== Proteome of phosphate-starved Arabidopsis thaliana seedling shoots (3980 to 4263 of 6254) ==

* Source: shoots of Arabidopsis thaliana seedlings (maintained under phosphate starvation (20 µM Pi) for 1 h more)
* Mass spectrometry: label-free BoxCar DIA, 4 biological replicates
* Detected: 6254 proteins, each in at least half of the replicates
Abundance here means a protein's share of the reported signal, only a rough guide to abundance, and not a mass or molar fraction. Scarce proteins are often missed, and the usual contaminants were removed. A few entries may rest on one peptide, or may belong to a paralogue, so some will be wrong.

* SMD1B (Small nuclear ribonucleoprotein SmD1b)  14 ppm
* SBP1 (Selenium-binding protein 1)  14 ppm
* TIM17-2 (Mitochondrial import inner membrane translocase subunit TIM17-2)  14 ppm
* ABCF3 (ABC transporter F family member 3)  14 ppm
* At2g31060 (Putative GTP-binding protein)  14 ppm
* AT4G10060.1  14 ppm
* AT5G07630.1  14 ppm
* At1g34750 (Probable protein phosphatase 2C 10)  13 ppm
* At3g27220 (Kelch repeat-containing protein At3g27220)  13 ppm
* At5g40640 (Transmembrane protein)  13 ppm
* CYP18-1 (Peptidyl-prolyl cis-trans isomerase CYP18-1)  13 ppm
* UPF1 (Regulator of nonsense transcripts 1 homolog)  13 ppm
* At5g34940 (Heparanase-like protein 3)  13 ppm
* At1g72880 (AT1G72880 protein)  13 ppm
* DTX35 (Protein DETOXIFICATION 35)  13 ppm
* At3g55290 ((thale cress) hypothetical protein)  13 ppm
* CKA3 (Casein kinase II subunit alpha-3)  13 ppm
* At2g21385 (Uncharacterized protein)  13 ppm
* At4g28330 (Pyrroline-5-carboxylate reductase)  13 ppm
* SBTI1.1 (Subtilisin-like protease SBT1.1)  13 ppm
* At1g69340 ((thale cress) hypothetical protein)  13 ppm
* At4g28025 (Uncharacterized protein At4g28025)  13 ppm
* SAE1A (SUMO-activating enzyme subunit 1A)  13 ppm
* EXPA5 (Expansin-A5)  13 ppm
* PAD4 (Lipase-like PAD4)  13 ppm
* VPS9A (Vacuolar protein sorting-associated protein 9A)  13 ppm
* At3g06040 (Ribosomal protein L12/ ATP-dependent Clp protease adaptor protein ClpS family protein)  13 ppm
* UEV1D (Ubiquitin-conjugating enzyme E2 variant 1D)  13 ppm
* PTI13 (PTI1-like tyrosine-protein kinase 3)  13 ppm
* At3g05280 (Protein YIP)  13 ppm
* MEFG2 (Elongation factor G-2, mitochondrial)  13 ppm
* CYP71B5 (Cytochrome P450 71B5)  13 ppm
* AT1G19080.1  13 ppm
* At1g65985 (Uncharacterized protein At1g65985)  13 ppm
* CKA1 (Casein kinase II subunit alpha-1)  13 ppm
* GSTF5 (Glutathione S-transferase F5)  13 ppm
* TUN (UDP-glycosyltransferase TURAN)  13 ppm
* SYP52 (Syntaxin-52)  13 ppm
* ISA2 (Isoamylase 2, chloroplastic)  13 ppm
* NRPB5A (DNA-directed RNA polymerases II and IV subunit 5A)  13 ppm
* At1g16860 (Uncharacterized membrane protein At1g16860)  13 ppm
* At3g25150 (AT3g25150/MJL12_9)  13 ppm
* At2g37240 (Thioredoxin-like protein AAED1, chloroplastic)  13 ppm
* OTU2 (OVARIAN TUMOR DOMAIN-containing deubiquitinating enzyme 2)  13 ppm
* NOC2 (Nucleolar complex-associated protein 2)  13 ppm
* BAM1 (Beta-amylase 1, chloroplastic)  13 ppm
* MAP65-1 (65-kDa microtubule-associated protein 1)  13 ppm
* HAM2 (Histone acetyltransferase of the MYST family 2)  13 ppm
* At5g59960 (K-stimulated pyrophosphate-energized sodium pump protein)  13 ppm
* CXE6 (Probable carboxylesterase 6)  13 ppm
* At2g15900 (Sorting nexin-13)  13 ppm
* STR2 (Thiosulfate/3-mercaptopyruvate sulfurtransferase 2)  13 ppm
* GMII (Alpha-mannosidase 2)  13 ppm
* At4g27700 (Rhodanese-like domain-containing protein 14, chloroplastic)  13 ppm
* TIM21 (Probable mitochondrial import inner membrane translocase subunit TIM21)  13 ppm
* At4g24270 (RRM domain-containing protein)  13 ppm
* FLK (Flowering locus K homology domain)  13 ppm
* SDH2-1 (Succinate dehydrogenase [ubiquinone] iron-sulfur subunit 1, mitochondrial)  13 ppm
* At1g29040 (50S ribosomal protein L34)  13 ppm
* At5g10780 (ER membrane protein complex subunit 4)  13 ppm
* CML13 (Probable calcium-binding protein CML13)  13 ppm
* NTR1 (Thioredoxin reductase 1, mitochondrial)  13 ppm
* LPA1 (Protein LOW PSII ACCUMULATION 1, chloroplastic)  13 ppm
* At3g45310 (Thiol protease aleurain-like)  13 ppm
* At2g20940 (DUF1279 domain-containing protein)  13 ppm
* SBE2.1 (1,4-alpha-glucan-branching enzyme 2-1, chloroplastic/amyloplastic)  13 ppm
* At3g59490 (Uncharacterized protein)  13 ppm
* ABCI21 (ABC transporter I family member 21)  13 ppm
* RPS23B (Small ribosomal subunit protein uS12y)  13 ppm
* HDT2 (Histone deacetylase HDT2)  13 ppm
* PABN1 (Polyadenylate-binding protein 1)  13 ppm
* LSF1 (Phosphoglucan phosphatase LSF1, chloroplastic)  13 ppm
* PAGR (Protein PECTIC ARABINOGALACTAN SYNTHESIS-RELATED)  13 ppm
* SPS2 (Probable sucrose-phosphate synthase 2)  13 ppm
* FTSZ2-1 (Cell division protein FtsZ homolog 2-1, chloroplastic)  13 ppm
* At1g18660 ((thale cress) hypothetical protein)  13 ppm
* GET3C (ATPase GET3C)  13 ppm
* SR (Serine racemase)  13 ppm
* MSD1 (Superoxide dismutase [Mn] 1, mitochondrial)  13 ppm
* ARL8D (ADP-ribosylation factor-like protein 8d)  13 ppm
* RIN1 (RuvB-like protein 1)  13 ppm
* MSL6 (Mechanosensitive ion channel protein 6)  13 ppm
* At5g44550 (CASP-like protein 1B1)  13 ppm
* At4g02580 (NADH dehydrogenase [ubiquinone] flavoprotein 2, mitochondrial)  13 ppm
* GRF5 (14-3-3-like protein GF14 upsilon)  13 ppm
* DPMS1 (Dolichol-phosphate mannosyltransferase subunit 1)  13 ppm
* At5g65950 (Uncharacterized protein At5g65950)  13 ppm
* At5g42250 (Alcohol dehydrogenase-like 7)  13 ppm
* At3g09470 (UNC93-like protein 3)  13 ppm
* QUA3 (Probable pectin methyltransferase QUA3)  13 ppm
* At3g11780 (MD-2-related lipid recognition domain-containing protein / ML domain-containing protein)  13 ppm
* At2g43620 (Endochitinase At2g43620)  13 ppm
* At4g05150 (Uncharacterized protein AT4g05150)  13 ppm
* ORP3A (Oxysterol-binding protein-related protein 3A)  13 ppm
* CASP2 (Casparian strip membrane protein 2)  13 ppm
* GULLO3 (L-gulonolactone oxidase 3)  13 ppm
* AAE16 (Probable acyl-activating enzyme 16, chloroplastic)  13 ppm
* AT1G50560.1  13 ppm
* HIPP25 (Heavy metal-associated isoprenylated plant protein 25)  13 ppm
* At1g30070 (Calcyclin-binding protein)  13 ppm
* At4g16800 (Probable enoyl-CoA hydratase 2, mitochondrial)  13 ppm
* At1g11390 (Protein kinase superfamily protein)  12 ppm
* TH1 (Thiamine biosynthetic bifunctional enzyme TH1, chloroplastic)  12 ppm
* MAG5 (Protein transport protein SEC16A homolog)  12 ppm
* At3g14620 (Putative cytochrome P450)  12 ppm
* P4H4 (Probable prolyl 4-hydroxylase 4)  12 ppm
* At2g41810 ((thale cress) hypothetical protein)  12 ppm
* AGD9 (Probable ADP-ribosylation factor GTPase-activating protein AGD9)  12 ppm
* ICL (Isocitrate lyase)  12 ppm
* PRA1B4 (PRA1 family protein B4)  12 ppm
* NIC1 (Nicotinamidase 1)  12 ppm
* APF1 (Aspartyl protease family protein 1)  12 ppm
* GNL1 (ARF guanine-nucleotide exchange factor GNL1)  12 ppm
* BOLA2 (Protein BOLA2)  12 ppm
* At2g38000 (Chaperone protein dnaJ-like protein)  12 ppm
* DWF5 (7-dehydrocholesterol reductase)  12 ppm
* JAL5 (Jacalin-related lectin 5)  12 ppm
* At1g26170 (ARM repeat superfamily protein)  12 ppm
* VAC14 (Protein VAC14 homolog)  12 ppm
* EFTS (Elongation factor Ts, mitochondrial)  12 ppm
* LTA3 (Dihydrolipoyllysine-residue acetyltransferase component 1 of pyruvate dehydrogenase complex, mitochondrial)  12 ppm
* At1g48110 (Uncharacterized protein At1g48110)  12 ppm
* ACT (Agmatine coumaroyltransferase)  12 ppm
* PFK7 (ATP-dependent 6-phosphofructokinase 7)  12 ppm
* BXL2 (Probable beta-D-xylosidase 2)  12 ppm
* At1g51650 (ATP synthase subunit epsilon, mitochondrial)  12 ppm
* SQE4 (Squalene epoxidase 4)  12 ppm
* LPAT2 (1-acyl-sn-glycerol-3-phosphate acyltransferase 2)  12 ppm
* At5g65240 (Probable LRR receptor-like serine/threonine-protein kinase At5g65240)  12 ppm
* PIP1.4 (Probable aquaporin PIP1-4)  12 ppm
* At1g33780 (Electron transporter, putative (DUF179))  12 ppm
* IPCS2 (Phosphatidylinositol:ceramide inositolphosphotransferase 2)  12 ppm
* CRK5 (CDPK-related kinase 5)  12 ppm
* At4g27640 (AT4G27640 protein)  12 ppm
* MSRA3 (Peptide methionine sulfoxide reductase A3)  12 ppm
* MIC60 (MICOS complex subunit MIC60, mitochondrial)  12 ppm
* At4g24290 (MACPF domain-containing protein At4g24290)  12 ppm
* MNS3 (Mannosyl-oligosaccharide 1,2-alpha-mannosidase MNS3)  12 ppm
* At5g50680 (Ubiquitin activating enzyme)  12 ppm
* PSD3 (Phosphatidylserine decarboxylase proenzyme 3)  12 ppm
* RRA3 (Arabinosyltransferase RRA3)  12 ppm
* TOC132 (Translocase of chloroplast 132, chloroplastic)  12 ppm
* At3g24190 (AT3g24190/MUJ8_17)  12 ppm
* LOX4 (Lipoxygenase 4, chloroplastic)  12 ppm
* RPS15AE (Small ribosomal subunit protein uS8my)  12 ppm
* At1g66520 (Methionyl-tRNA formyltransferase, mitochondrial)  12 ppm
* AT5G05500.1  12 ppm
* RPS19C (Small ribosomal subunit protein eS19x)  12 ppm
* RPL36A (Large ribosomal subunit protein eL36z)  12 ppm
* RSZ21 (Serine/arginine-rich splicing factor RSZ21)  12 ppm
* CUL3A (Cullin-3A)  12 ppm
* AT2G17930.1  12 ppm
* 4CLL9 (4-coumarate--CoA ligase-like 9)  12 ppm
* NUA (Nuclear-pore anchor)  12 ppm
* At5g41050 ((thale cress) hypothetical protein)  12 ppm
* CDKF-1 (Cyclin-dependent kinase F-1)  12 ppm
* CSI3 (Protein CELLULOSE SYNTHASE INTERACTIVE 3)  12 ppm
* At1g22800 (Putative methyltransferase At1g22800, mitochondrial)  12 ppm
* ndhO (NAD(P)H-quinone oxidoreductase subunit O, chloroplastic)  12 ppm
* At5g42720 (Beta-1,3-glucanase-like protein)  12 ppm
* NRPB3 (DNA-directed RNA polymerases II, IV and V subunit 3)  12 ppm
* ZEU1 (Thymidylate kinase)  12 ppm
* MSI4 (WD-40 repeat-containing protein MSI4)  12 ppm
* NSH3 (Nucleoside hydrolase 3)  12 ppm
* At2g32450 (Uncharacterized TPR repeat-containing protein At2g32450)  12 ppm
* PP2A4 (Serine/threonine-protein phosphatase PP2A-4 catalytic subunit)  12 ppm
* CKA4 (Casein kinase II subunit alpha-4, chloroplastic)  12 ppm
* At3g59650 (Large ribosomal subunit protein mL43)  12 ppm
* At5g04710 (aspartyl aminopeptidase)  12 ppm
* At5g66470 (GTPase ERA-like, chloroplastic)  12 ppm
* FTSH12 (ATP-dependent zinc metalloprotease FTSH 12, chloroplastic)  12 ppm
* CYP63 (Peptidyl-prolyl cis-trans isomerase CYP63)  12 ppm
* AT4G15020.1  12 ppm
* TOPP4 (Serine/threonine-protein phosphatase PP1 isozyme 4)  12 ppm
* MGD3 (Monogalactosyldiacylglycerol synthase 3, chloroplastic)  12 ppm
* NIFU5 (NifU-like protein 5, mitochondrial)  12 ppm
* SRK2G (Serine/threonine-protein kinase SRK2G)  12 ppm
* ABCC10 (ABC transporter C family member 10)  12 ppm
* PPRD2 (Polyprenal reductase 2)  12 ppm
* At1g73240 (Nucleoporin protein Ndc1-Nup protein)  12 ppm
* FATA2 (Oleoyl-acyl carrier protein thioesterase 2, chloroplastic)  12 ppm
* At1g44820 (At1g44820)  12 ppm
* At3g16850 (Pectin lyase-like superfamily protein)  12 ppm
* At1g78915 (At1g78915)  12 ppm
* VPS20.1 (Vacuolar protein sorting-associated protein 20 homolog 1)  12 ppm
* At3g45740 (Hydrolase family protein / HAD-superfamily protein)  12 ppm
* RFS5 (Probable galactinol--sucrose galactosyltransferase 5)  12 ppm
* CYTB5-C (Cytochrome B5 isoform C)  12 ppm
* At1g32780 (Alcohol dehydrogenase-like 3)  12 ppm
* VPS60-2 (Vacuolar protein sorting-associated protein 60.2)  12 ppm
* VAMP714 (Vesicle-associated membrane protein 714)  12 ppm
* SEC23E (Protein transport protein SEC23 E)  12 ppm
* At2g20010 (Gls protein (DUF810))  12 ppm
* At3g19508 (LYR motif-containing protein At3g19508)  12 ppm
* SYP51 (Syntaxin-51)  12 ppm
* KIN13A (Kinesin-like protein KIN-13A)  12 ppm
* MBD11 (Methyl-CpG-binding domain-containing protein 11)  12 ppm
* GRV2 (DnaJ homolog subfamily C GRV2)  12 ppm
* At4g35750 (AT4G35750 protein)  12 ppm
* At4g39840 (Cell wall integrity/stress response component-like protein)  12 ppm
* At4g35335 (CMP-sialic acid transporter 4)  12 ppm
* At4g11860 (Uncharacterized protein AT4g11860)  12 ppm
* HIPP26 (Heavy metal-associated isoprenylated plant protein 26)  12 ppm
* At1g21680 (DPP6 N-terminal domain-like protein)  12 ppm
* At4g26220 (Probable caffeoyl-CoA O-methyltransferase At4g26220)  12 ppm
* At4g35560 (Uncharacterized protein At4g35560)  12 ppm
* CAX1 (Vacuolar cation/proton exchanger 1)  12 ppm
* EIF(ISO)4G2 (Eukaryotic translation initiation factor isoform 4G-2)  12 ppm
* RPL7A (Large ribosomal subunit protein uL30z)  12 ppm
* PLA1 (Phospholipase A I)  12 ppm
* MYOB1 (Myosin-binding protein 1)  12 ppm
* EXO70A1 (Exocyst complex component EXO70A1)  12 ppm
* At5g66090 (Cell wall integrity/stress response component)  12 ppm
* MIP2 (MAG2-interacting protein 2)  11 ppm
* NTMC2T6.1 (C2 domain-containing protein At1g53590)  11 ppm
* AHA3 (ATPase 3, plasma membrane-type)  11 ppm
* TOC120 (Translocase of chloroplast 120, chloroplastic)  11 ppm
* GSTU17 (Glutathione S-transferase U17)  11 ppm
* At2g20060 (Large ribosomal subunit protein uL4m)  11 ppm
* ndhK (NAD(P)H-quinone oxidoreductase subunit K, chloroplastic)  11 ppm
* HDT3 (Histone deacetylase HDT3)  11 ppm
* TPK1 (Thiamine pyrophosphokinase 1)  11 ppm
* DELTA-ADR (AP-3 complex subunit delta)  11 ppm
* AKR2B (Ankyrin repeat domain-containing protein 2B)  11 ppm
* At3g04650 (AT3g04650/F7O18_13)  11 ppm
* CM2 (Chorismate mutase 2)  11 ppm
* AT4G00800.1  11 ppm
* CBL3/CBL2 (Calcineurin B-like protein 3)  11 ppm
* AT5G14030.1  11 ppm
* AT5G50530.1  11 ppm
* At5g05670 (Signal recognition particle receptor subunit beta)  11 ppm
* FLA16 (Fasciclin-like arabinogalactan protein 16)  11 ppm
* GC6 (Golgin candidate 6)  11 ppm
* At2g27290 (At2g27290)  11 ppm
* GNTI (Alpha-1,3-mannosyl-glycoprotein 2-beta-N-acetylglucosaminyltransferase)  11 ppm
* At3g26770 (Alcohol dehydrogenase-like protein)  11 ppm
* At2g25730 (Zinc finger FYVE domain protein)  11 ppm
* At2g47250 (Probable pre-mRNA-splicing factor ATP-dependent RNA helicase DEAH3)  11 ppm
* CYTB5-E (Cytochrome b5 isoform E)  11 ppm
* OSCA1.8 (Hyperosmolality-gated Ca2+ permeable channel 1.8)  11 ppm
* HRD1B (ERAD-associated E3 ubiquitin-protein ligase HRD1B)  11 ppm
* SCL30A (Serine/arginine-rich SC35-like splicing factor SCL30A)  11 ppm
* At4g28706 (PfkB-like carbohydrate kinase family protein)  11 ppm
* UPL3 (E3 ubiquitin-protein ligase UPL3)  11 ppm
* MFDX2 (Adrenodoxin-like protein 2, mitochondrial)  11 ppm
* At5g43745 (Putative ion channel POLLUX-like 2)  11 ppm
* At4g14930 ((thale cress) hypothetical protein)  11 ppm
* HMA1 (Probable cadmium/zinc-transporting ATPase HMA1, chloroplastic)  11 ppm
* TMN7 (Transmembrane 9 superfamily member 7)  11 ppm
* URE (Urease)  11 ppm
* PMD2 (Peroxisomal and mitochondrial division factor 2)  11 ppm
* PLSP1 (Chloroplast processing peptidase)  11 ppm
* At3g03980 (NADPH-dependent aldehyde reductase-like protein, chloroplastic)  11 ppm
* CYP71A21 (Cytochrome P450 71A21)  11 ppm
* At3g55140 (Pectate lyase)  11 ppm
* FBP1 (Folate-binding protein 1)  11 ppm
* VPS29 (Vacuolar protein sorting-associated protein 29)  11 ppm
* SCD2 (Coiled-coil domain-containing protein SCD2)  11 ppm
* VPS35C (Vacuolar protein sorting-associated protein 35C)  11 ppm
* PME16 (Probable pectinesterase/pectinesterase inhibitor 16)  11 ppm
* At1g19430 (Probable methyltransferase PMT28)  11 ppm
* PPX1 (Serine/threonine-protein phosphatase PP-X isozyme 1)  11 ppm
* At5g20970 (HSP20-like chaperones superfamily protein)  11 ppm
* GN (ARF guanine-nucleotide exchange factor GNOM)  11 ppm
* At3g20920 (Translocation protein SEC62)  11 ppm
* CBSX1 (CBS domain-containing protein CBSX1, chloroplastic)  11 ppm
* DEGP9 (Protease Do-like 9)  11 ppm
* RPL35AC (Large ribosomal subunit protein eL33y)  11 ppm
* FUT6 (Fucosyltransferase 6)  11 ppm
* CESA2 (Cellulose synthase A catalytic subunit 2 [UDP-forming])  11 ppm
* PAE3 (Pectin acetylesterase 3)  11 ppm
* AT2G42450.1  11 ppm
* At3g21140 (Pyridoxamine 5'-phosphate oxidase family protein)  11 ppm
* At5g14120 ((thale cress) hypothetical protein)  11 ppm
* At1g09490 (NAD-dependent epimerase/dehydratase domain-containing protein)  11 ppm
* At3g22845 (Transmembrane emp24 domain-containing protein p24beta3)  11 ppm
* CERK1 (Chitin elicitor receptor kinase 1)  11 ppm
* PME20 (Probable pectinesterase/pectinesterase inhibitor 20)  11 ppm
* AIG2LB (AIG2-like protein B)  11 ppm
* At3g24670 (Probable pectate lyase 10)  11 ppm
* At1g73170 (P-loop containing nucleoside triphosphate hydrolases superfamily protein)  11 ppm
* AT1G24340.1  11 ppm
* CSP41A (Chloroplast stem-loop binding protein of 41 kDa a, chloroplastic)  11 ppm
* PCBER1 (Phenylcoumaran benzylic ether reductase 1)  11 ppm